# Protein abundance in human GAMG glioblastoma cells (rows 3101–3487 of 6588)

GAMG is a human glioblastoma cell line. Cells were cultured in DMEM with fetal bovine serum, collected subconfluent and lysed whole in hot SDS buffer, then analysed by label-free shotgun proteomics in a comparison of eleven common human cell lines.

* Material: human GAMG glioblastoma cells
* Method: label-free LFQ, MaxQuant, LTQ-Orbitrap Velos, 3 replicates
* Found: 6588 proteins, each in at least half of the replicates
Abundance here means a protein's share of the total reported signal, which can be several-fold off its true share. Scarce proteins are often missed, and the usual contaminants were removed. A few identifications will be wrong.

* CTSL [P07711] | 40 ppm
* VPS52 [Q8N1B4] | 40 ppm
* NAT1 [P18440] | 40 ppm
* USP28 [Q96RU2] | 40 ppm
* RBBP5 [Q15291] | 40 ppm
* CDK5RAP2 [Q96SN8] | 40 ppm
* NUDT9 [Q9BW91] | 40 ppm
* NSD3 [Q9BZ95] | 40 ppm
* IFI35 [P80217] | 40 ppm
* TRMT6 [Q9UJA5] | 40 ppm
* LPCAT3 [Q6P1A2] | 40 ppm
* RPL37 [P61927] | 40 ppm
* GPAA1 [O43292] | 40 ppm
* SSR1 [P43307] | 40 ppm
* EPPK1 [P58107] | 40 ppm
* SUPV3L1 [Q8IYB8] | 40 ppm
* TARS2 [Q9BW92] | 40 ppm
* RPF1 [Q9H9Y2] | 40 ppm
* SEC24B [O95487] | 40 ppm
* PLD3 [Q8IV08] | 39 ppm
* PDPK1/PDPK2P [O15530] | 39 ppm
* CCDC25 [Q86WR0] | 39 ppm
* C9J0X9 | 39 ppm
* WTAP [Q15007] | 39 ppm
* EDC3 [Q96F86] | 39 ppm
* CBR3 [O75828] | 39 ppm
* SBF1 [O95248] | 39 ppm
* RIOK2 [Q9BVS4] | 39 ppm
* PKP2 [Q99959] | 39 ppm
* QPCTL [Q9NXS2] | 39 ppm
* TRMT1 [Q9NXH9] | 39 ppm
* RAPGEF6 [Q8TEU7] | 39 ppm
* MCFD2 [Q8NI22] | 39 ppm
* MICAL3 [Q7RTP6] | 39 ppm
* ATP11B [Q9Y2G3] | 39 ppm
* RCN3 [Q96D15] | 39 ppm
* ABCB7 [O75027] | 39 ppm
* H2AZ1/H2AZ2 [P0C0S5] | 39 ppm
* MIA2 [Q96PC5] | 39 ppm
* TUT7 [Q5VYS8] | 39 ppm
* KIF11 [P52732] | 39 ppm
* CBL [P22681] | 39 ppm
* PLEKHO2 [Q8TD55] | 39 ppm
* LZIC [Q8WZA0] | 39 ppm
* CCDC90B [Q9GZT6] | 39 ppm
* ZNF318 [Q5VUA4] | 39 ppm
* ATP9A [O75110] | 39 ppm
* SAAL1 [Q96ER3] | 39 ppm
* ARAP1 [Q96P48] | 38 ppm
* RRP9 [O43818] | 38 ppm
* RIF1 [Q5UIP0] | 38 ppm
* MCU [Q8NE86] | 38 ppm
* PPP4R2 [Q9NY27] | 38 ppm
* NDUFV2 [P19404] | 38 ppm
* METTL1 [Q9UBP6] | 38 ppm
* PPP1R2/PPP1R2B [P41236] | 38 ppm
* MRPL10 [Q7Z7H8] | 38 ppm
* ERMP1 [Q7Z2K6] | 38 ppm
* FUCA1 [P04066] | 38 ppm
* C11orf54 [Q9H0W9] | 38 ppm
* LGALSL [Q3ZCW2] | 38 ppm
* ZCCHC8 [Q6NZY4] | 38 ppm
* ACOX3 [O15254] | 38 ppm
* NHSL3 [Q9P206] | 38 ppm
* STAT5B [P51692] | 38 ppm
* ORC4 [O43929] | 38 ppm
* SPOUT1 [Q5T280] | 38 ppm
* PLCD1 [P51178] | 38 ppm
* OCIAD1 [Q9NX40] | 38 ppm
* RAB34 [Q9BZG1] | 38 ppm
* MT2A [P02795] | 38 ppm
* BICD2 [Q8TD16] | 38 ppm
* TSC22D2 [O75157] | 38 ppm
* CAMK2D [Q13557] | 38 ppm
* ATG4B [Q9Y4P1] | 38 ppm
* TRMT11 [Q7Z4G4] | 38 ppm
* GNL3L [Q9NVN8] | 38 ppm
* CHMP5 [Q9NZZ3] | 38 ppm
* TENM3 [Q9P273] | 38 ppm
* DHPS [P49366] | 37 ppm
* TXLNG [Q9NUQ3] | 37 ppm
* ANAPC1 [Q9H1A4] | 37 ppm
* GATD1 [Q8NB37] | 37 ppm
* HERC1 [Q15751] | 37 ppm
* TIMP3 [P35625] | 37 ppm
* MARCHF5 [Q9NX47] | 37 ppm
* NCOR2 [Q9Y618] | 37 ppm
* SDC2 [P34741] | 37 ppm
* SSH3 [Q8TE77] | 37 ppm
* SCPEP1 [Q9HB40] | 37 ppm
* CIT [O14578] | 37 ppm
* PHLDB1 [Q86UU1] | 37 ppm
* HSPB8 [Q9UJY1] | 37 ppm
* TIMM8A [O60220] | 37 ppm
* ARFIP2 [P53365] | 37 ppm
* CTNNAL1 [Q9UBT7] | 37 ppm
* NMI [Q13287] | 37 ppm
* SMAP [O00193] | 37 ppm
* GOLGA1 [Q92805] | 37 ppm
* TCF25 [Q9BQ70] | 37 ppm
* EIF2D [P41214] | 37 ppm
* NUP58 [Q9BVL2] | 37 ppm
* TSC1 [Q92574] | 37 ppm
* RRAGA [Q7L523] | 37 ppm
* CCPG1 [Q9ULG6] | 37 ppm
* NCOA7 [Q8NI08] | 37 ppm
* RINT1 [Q6NUQ1] | 37 ppm
* ACSF2 [Q96CM8] | 37 ppm
* PIP4K2B [P78356] | 37 ppm
* MTX1 [Q13505] | 37 ppm
* ACTBL2 [Q562R1] | 37 ppm, seen in 2 of 3
* CBX1 [P83916] | 37 ppm
* SEMA3C [Q99985] | 37 ppm
* MSRB2 [Q9Y3D2] | 37 ppm
* UBR2 [Q8IWV8] | 37 ppm
* CD58 [P19256] | 37 ppm
* TMOD3 [Q9NYL9] | 37 ppm
* WDR74 [Q6RFH5] | 37 ppm
* RRP1 [P56182] | 37 ppm
* ATAD3B [Q5T9A4] | 37 ppm
* CD46 [P15529] | 37 ppm
* RAP1A [P62834] | 36 ppm
* AK6 [Q9Y3D8] | 36 ppm
* GCC1 [Q96CN9] | 36 ppm
* BABAM2 [Q9NXR7] | 36 ppm
* ATPAF2 [Q8N5M1] | 36 ppm
* CLCN6 [P51797] | 36 ppm
* PRAF2 [O60831] | 36 ppm
* ADD1 [P35611] | 36 ppm
* NEDD1 [Q8NHV4] | 36 ppm
* PDLIM2 [Q96JY6] | 36 ppm
* SGSH [P51688] | 36 ppm
* POLDIP2 [Q9Y2S7] | 36 ppm
* RARS2 [Q5T160] | 36 ppm
* NFS1 [Q9Y697] | 36 ppm
* NEMP1 [O14524] | 36 ppm
* RHBDF2 [Q6PJF5] | 36 ppm
* EXOSC5 [Q9NQT4] | 36 ppm
* DHODH [Q02127] | 36 ppm
* CHD1L [Q86WJ1] | 36 ppm
* ZMAT2 [Q96NC0] | 36 ppm
* DLGAP5 [Q15398] | 36 ppm
* BROX [Q5VW32] | 36 ppm
* BSDC1 [Q9NW68] | 36 ppm
* RAB27B [O00194] | 36 ppm
* GPX4 [P36969] | 36 ppm
* PUM3 [Q15397] | 36 ppm
* CDS2 [O95674] | 36 ppm
* SBNO1 [A3KN83] | 36 ppm
* NADK2 [Q4G0N4] | 36 ppm
* TP53RK [Q96S44] | 36 ppm
* TMEM120A [Q9BXJ8] | 36 ppm
* NCDN [Q9UBB6] | 36 ppm
* GADD45GIP1 [Q8TAE8] | 36 ppm
* UNK [Q9C0B0] | 36 ppm
* ASPSCR1 [Q9BZE9] | 36 ppm
* TRAPPC12 [Q8WVT3] | 36 ppm
* DCAF13 [Q9NV06] | 36 ppm
* IRF2BPL [Q9H1B7] | 36 ppm
* ARMC9 [Q7Z3E5] | 36 ppm
* TRAPPC11 [Q7Z392] | 36 ppm
* PROCR [Q9UNN8] | 36 ppm
* PAM16 [Q9Y3D7] | 36 ppm
* PTS [Q03393] | 36 ppm
* MYO5C [Q9NQX4] | 35 ppm
* LAMTOR2 [Q9Y2Q5] | 35 ppm
* SMPD4 [Q9NXE4] | 35 ppm
* NDUFS5 [O43920] | 35 ppm
* CRYAB [P02511] | 35 ppm
* MIPEP [Q99797] | 35 ppm
* SDAD1 [Q9NVU7] | 35 ppm
* PAK1 [Q13153] | 35 ppm
* CRIP2 [P52943] | 35 ppm
* STAT5A [P42229] | 35 ppm
* RAMAC [Q9BTL3] | 35 ppm
* FASTKD2 [Q9NYY8] | 35 ppm
* ATL2 [Q8NHH9] | 35 ppm
* ATP7A [Q04656] | 35 ppm
* EHBP1L1 [Q8N3D4] | 35 ppm
* GTF2H2C [Q6P1K8] | 35 ppm
* MED24 [O75448] | 35 ppm
* MRPL24 [Q96A35] | 35 ppm
* NEK9 [Q8TD19] | 35 ppm
* SEC14L1 [Q92503] | 35 ppm
* HS1BP3 [Q53T59] | 35 ppm
* SLFN5 [Q08AF3] | 35 ppm
* DIP2B [Q9P265] | 35 ppm
* XRCC4 [Q13426] | 35 ppm
* CNN1 [P51911] | 35 ppm
* HIP1 [O00291] | 35 ppm
* DAXX [Q9UER7] | 35 ppm
* GLRX5 [Q86SX6] | 35 ppm
* ERI1 [Q8IV48] | 35 ppm
* RB1CC1 [Q8TDY2] | 35 ppm
* PSD3 [Q9NYI0] | 35 ppm
* TBC1D8B [Q0IIM8] | 35 ppm
* AAGAB [Q6PD74] | 35 ppm
* C6orf120 [Q7Z4R8] | 35 ppm
* PFDN4 [Q9NQP4] | 35 ppm
* GALNS [P34059] | 35 ppm
* KRAS [P01116] | 35 ppm
* DOCK5 [Q9H7D0] | 35 ppm
* FBXO38 [Q6PIJ6] | 35 ppm
* TRAPPC8 [Q9Y2L5] | 35 ppm
* PATL1 [Q86TB9] | 35 ppm
* ALG10/ALG10B [Q5BKT4] | 35 ppm
* PEX14 [O75381] | 34 ppm
* PPP1R9A [Q9ULJ8] | 34 ppm
* CHMP7 [Q8WUX9] | 34 ppm
* TMEM147 [Q9BVK8] | 34 ppm
* LMAN2L [Q9H0V9] | 34 ppm
* PEX5 [P50542] | 34 ppm
* GLUL [P15104] | 34 ppm
* KIF2C [Q99661] | 34 ppm
* RIC8B [Q9NVN3] | 34 ppm
* PELO [Q9BRX2] | 34 ppm
* TRNT1 [Q96Q11] | 34 ppm
* CCNY [Q8ND76] | 34 ppm
* RTF2 [Q9BY42] | 34 ppm
* MRPS2 [Q9Y399] | 34 ppm
* SLC7A2 [P52569] | 34 ppm
* MKLN1 [Q9UL63] | 34 ppm
* MIB1 [Q86YT6] | 34 ppm
* FMR1 [Q06787] | 34 ppm
* TMED8 [Q6PL24] | 34 ppm
* IMPDH1 [P20839] | 34 ppm
* CLPP [Q16740] | 34 ppm
* SYMPK [Q92797] | 34 ppm
* PTPN9 [P43378] | 34 ppm
* TRA2A [Q13595] | 34 ppm
* RBM4 [Q9BWF3] | 34 ppm
* EXOSC2 [Q13868] | 34 ppm
* PMVK [Q15126] | 34 ppm
* CPSF4 [O95639] | 34 ppm
* CD82 [P27701] | 34 ppm
* CFAP36 [Q96G28] | 34 ppm
* SUMO1 [P63165] | 34 ppm
* MED14 [O60244] | 34 ppm
* HERC5 [Q9UII4] | 34 ppm
* GID8 [Q9NWU2] | 34 ppm
* KYNU [Q16719] | 34 ppm
* ABT1 [Q9ULW3] | 34 ppm
* ABLIM3 [O94929] | 34 ppm
* MBNL1 [Q9NR56] | 34 ppm
* NFKB1 [P19838] | 34 ppm
* FBXO7 [Q9Y3I1] | 33 ppm
* RP11-49N14.8-004 [Q5RHS7] | 33 ppm
* MRPL42 [Q9Y6G3] | 33 ppm
* EVI5L [Q96CN4] | 33 ppm, seen in 2 of 3
* DNAJC16 [Q9Y2G8] | 33 ppm
* PLEKHM2 [Q8IWE5] | 33 ppm
* GSTZ1 [O43708] | 33 ppm
* TEX2 [Q8IWB9] | 33 ppm
* UTP6 [Q9NYH9] | 33 ppm
* YTHDF1 [Q9BYJ9] | 33 ppm
* VPS26B [Q4G0F5] | 33 ppm
* RAB23 [Q9ULC3] | 33 ppm
* RABEPK [Q7Z6M1] | 33 ppm
* PRPF38B [Q5VTL8] | 33 ppm
* TBC1D4 [O60343] | 33 ppm
* MRPL50 [Q8N5N7] | 33 ppm
* CWC22 [Q9HCG8] | 33 ppm
* P3H4 [Q92791] | 33 ppm
* CDIPT [O14735] | 33 ppm
* LPCAT2 [Q7L5N7] | 33 ppm
* POGZ [Q7Z3K3] | 33 ppm
* PRIM1 [P49642] | 33 ppm
* KIF21A [Q7Z4S6] | 33 ppm
* MORF4L2 [Q15014] | 33 ppm
* NEK6 [Q9HC98] | 33 ppm
* CDC42EP1 [Q00587] | 33 ppm
* ENOPH1 [Q9UHY7] | 33 ppm
* EFR3A [Q14156] | 33 ppm
* MAP4K5 [Q9Y4K4] | 33 ppm
* NGFR [P08138] | 33 ppm
* RPS6KA4 [O75676] | 33 ppm
* TMED1 [Q13445] | 33 ppm
* MRPS24 [Q96EL2] | 33 ppm
* MPHOSPH10 [O00566] | 33 ppm
* LRRC8A [Q8IWT6] | 33 ppm
* MRPL55 [Q7Z7F7] | 33 ppm
* PEX3 [P56589] | 33 ppm
* IGFBP7 [Q16270] | 33 ppm
* FAH [P16930] | 33 ppm
* RBFOX2 [O43251] | 33 ppm
* ANAPC5 [Q9UJX4] | 33 ppm
* CA8 [P35219] | 33 ppm
* MFAP1 [P55081] | 33 ppm
* GNPAT [O15228] | 33 ppm
* SAMD9L [Q8IVG5] | 33 ppm
* SPAG1 [Q07617] | 33 ppm
* CHMP6 [Q96FZ7] | 33 ppm
* CEP170 [Q5SW79] | 32 ppm
* CYBC1 [Q9BQA9] | 32 ppm
* PAPSS2 [O95340] | 32 ppm
* HAUS7 [Q99871] | 32 ppm
* RPP30 [P78346] | 32 ppm
* SLC12A2 [P55011] | 32 ppm
* PTPRG [P23470] | 32 ppm
* TAF15 [Q92804] | 32 ppm
* LPIN1 [Q14693] | 32 ppm
* SNX17 [Q15036] | 32 ppm
* RANBP3 [Q9H6Z4] | 32 ppm
* EXOSC3 [Q9NQT5] | 32 ppm
* AAMP [Q13685] | 32 ppm
* ABRAXAS1 [Q6UWZ7] | 32 ppm
* SLBP [Q14493] | 32 ppm, seen in 2 of 3
* KRI1 [Q8N9T8] | 32 ppm
* RBM22 [Q9NW64] | 32 ppm
* FRMD6 [Q96NE9] | 32 ppm
* CPPED1 [Q9BRF8] | 32 ppm
* PREPL [Q4J6C6] | 32 ppm
* SPIN1 [Q9Y657] | 32 ppm
* OVCA2 [Q8WZ82] | 32 ppm
* CHUK [O15111] | 32 ppm
* UBL7 [Q96S82] | 32 ppm
* PTPRJ [Q12913] | 32 ppm
* CIRBP [Q14011] | 32 ppm
* F11R [Q9Y624] | 32 ppm
* TSC22D4 [Q9Y3Q8] | 32 ppm
* ENY2 [Q9NPA8] | 32 ppm, seen in 2 of 3
* ZMYM4 [Q5VZL5] | 32 ppm
* PAPOLA [P51003] | 32 ppm
* SYF2 [O95926] | 32 ppm
* MYL1 [P05976] | 32 ppm, seen in 2 of 3
* PIGK [Q92643] | 32 ppm
* IRAG2 [Q12912] | 32 ppm, seen in 2 of 3
* ALG6 [Q9Y672] | 32 ppm
* TTC27 [Q6P3X3] | 32 ppm
* HMMR [O75330] | 32 ppm
* ZMYM3 [Q14202] | 31 ppm
* ABCB10 [Q9NRK6] | 31 ppm
* GHITM [Q9H3K2] | 31 ppm
* MADD [Q8WXG6] | 31 ppm
* CHTOP [Q9Y3Y2] | 31 ppm
* R3HDM1 [Q15032] | 31 ppm
* SPG7 [Q9UQ90] | 31 ppm
* POLA1 [P09884] | 31 ppm
* CASP7 [P55210] | 31 ppm
* IQSEC2 [Q5JU85] | 31 ppm, seen in 2 of 3
* ACAP2 [Q15057] | 31 ppm
* TMA16 [Q96EY4] | 31 ppm
* SPART [Q8N0X7] | 31 ppm
* CDC26 [Q8NHZ8] | 31 ppm, seen in 2 of 3
* CNBP [P62633] | 31 ppm
* URB2 [Q14146] | 31 ppm
* ARHGEF12 [Q9NZN5] | 31 ppm
* TAX1BP3 [O14907] | 31 ppm
* RNF114 [Q9Y508] | 31 ppm
* MFSD5 [Q6N075] | 31 ppm
* SFSWAP [Q12872] | 31 ppm
* FZD6 [O60353] | 31 ppm
* DVL2 [O14641] | 31 ppm
* TBC1D10B [Q4KMP7] | 31 ppm
* MBD2 [Q9UBB5] | 31 ppm
* EMC8 [O43402] | 31 ppm
* STX16 [O14662] | 31 ppm
* USP13 [Q92995] | 31 ppm
* HPS3 [Q969F9] | 31 ppm
* DAB2 [P98082] | 31 ppm
* RBM15B [Q8NDT2] | 31 ppm
* PARD3 [Q8TEW0] | 31 ppm
* NUDT16 [Q96DE0] | 31 ppm
* NOLC1 [Q14978] | 31 ppm
* COPS8 [Q99627] | 31 ppm
* BICD1 [Q96G01] | 31 ppm
* TRAF1 [Q13077] | 31 ppm
* IFRD2 [Q12894] | 31 ppm
* SUCLG1 [P53597] | 31 ppm
* RICTOR [Q6R327] | 31 ppm
* STEAP2 [Q8NFT2] | 31 ppm
* TRAPPC2L [Q9UL33] | 31 ppm
* LSM8 [O95777] | 31 ppm
* VPS36 [Q86VN1] | 31 ppm
* TRIOBP [Q9H2D6] | 31 ppm
* CEP44 [Q9C0F1] | 31 ppm
* GRB10 [Q13322] | 31 ppm
* PUS7 [Q96PZ0] | 31 ppm
* NUF2 [Q9BZD4] | 31 ppm
* SEMA7A [O75326] | 31 ppm
* MYCBP2 [O75592] | 31 ppm
* IRF3 [Q14653] | 31 ppm
* SREK1 [Q8WXA9] | 31 ppm
* CD74 [P04233] | 31 ppm
* BAZ1A [Q9NRL2] | 31 ppm
* SHCBP1 [Q8NEM2] | 31 ppm
* WDR41 [Q9HAD4] | 31 ppm